Plscr3, Phospholipid scramblase 3, Rattus norvegicus

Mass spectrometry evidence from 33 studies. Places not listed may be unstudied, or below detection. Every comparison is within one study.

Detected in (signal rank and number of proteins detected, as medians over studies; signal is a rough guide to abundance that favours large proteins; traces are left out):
* blood | #360 of 1400 (1 study)
* bone marrow mesenchymal stromal cells | #1900 of 7300 (1 study)
* lung | #1900 of 7600 (2 studies, 1200 to 2700)
* biotube graft | #1100 of 1600 (1 study)
* glomerulus | #2400 of 6200 (1 study)
* INS-1E cells | #3100 of 10000 (1 study)
* trigeminal ganglion | #2200 of 4800 (1 study)
* liver | #2500 of 5900 (2 studies, 1500 to 3500)
* hippocampus | #3000 of 8000 (3 studies, 2100 to 4700)
* cerebral cortex | #2200 of 3900 (1 study)
* astrocytes | #2100 of 3700 (1 study)
* frontal cortex | #2800 of 5800 (2 studies, 1500 to 4000)
* spinal cord | #2800 of 5500 (4 studies, 870 to 4700)
* kidney | #3300 of 7600 (2 studies, 3100 to 3600)
* medial prefrontal cortex | #2600 of 4500 (1 study)
* lateral septum | #2600 of 3800 (1 study)
* right atrium | #3100 of 5700 (1 study)
* left ventricle | #3100 of 5400 (1 study)
* INS-1 cells | #3100 of 5000 (1 study)
* left atrium | #3300 of 5600 (1 study)
* heart | #3600 of 6500 (2 studies, 2600 to 4600)
* right ventricle | #3400 of 5300 (1 study)
* cultured neuronal cells | #3900 of 6300 (1 study)
* kidney tubules | #4000 of 5900 (1 study)
* neurointermediate lobe of pituitary | #4400 of 7300 (2 studies, 4200 to 4600)
* NR8383 cells | #4200 of 6000 (1 study)

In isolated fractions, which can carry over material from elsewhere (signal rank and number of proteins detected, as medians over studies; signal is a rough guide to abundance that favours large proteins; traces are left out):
* C6 cells, extracellular vesicles | #39 of 140 (1 study)
* INS-1E cells, membranes | #2600 of 9300 (1 study)

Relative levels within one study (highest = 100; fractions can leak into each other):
* fractions of INS-1E cells: membranes 100, whole 84, nucleus 55, cytoplasm 8

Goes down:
* angiotumoroid (tumor cells plus microvascular fragments) vs microvascular fragment spheroid, in angiotumoroids of primary rat breast tumor cells co-cultured with adipose-derived microvascular fragments in low-attachment culture vs spheroids of rat adipose-derived microvascular fragments grown in low-attachment culture: 2.1× (n=4)

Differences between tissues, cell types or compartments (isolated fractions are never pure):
* cytoplasm vs total lysate, in Rattus norvegicus INS-1E cells: 13× lower (n=3)
* nucleus vs total lysate, in Rattus norvegicus INS-1E cells: 1.6× lower (n=3)
* tubules vs glomeruli, after ex vivo perifusion, in Rattus norvegicus: 4.2× lower (n=3)